## Endocannabinoids and related lipid mediators in carotid artery of adult non-pregnant sheep

Carotid artery was collected from adult non-pregnant ewes kept at low altitude, the normoxic controls of a chronic hypoxia model. A targeted LC-MS/MS panel measured monoacylglycerols, N-acylethanolamines, N-acylglycines and nitrated fatty acids. These lipids can act on vascular tone and inflammation through cannabinoid and other receptors.

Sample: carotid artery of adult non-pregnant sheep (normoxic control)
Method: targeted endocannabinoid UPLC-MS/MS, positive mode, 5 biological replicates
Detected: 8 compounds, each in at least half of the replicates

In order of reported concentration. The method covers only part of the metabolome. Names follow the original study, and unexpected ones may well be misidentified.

MG 18:1; MG 20:4; MG 18:2; NAGly 20:4; 10-Nitrolinoleic acid: seen in 4 of 5; 9-Nitrooleic acid: seen in 3 of 5; NAE 22:6; NAE 22:4: seen in 4 of 5.

Oleoylglycerol and arachidonoylglycerol dominate in similar amounts. Arachidonoylglycerol is the main endogenous agonist of cannabinoid receptors.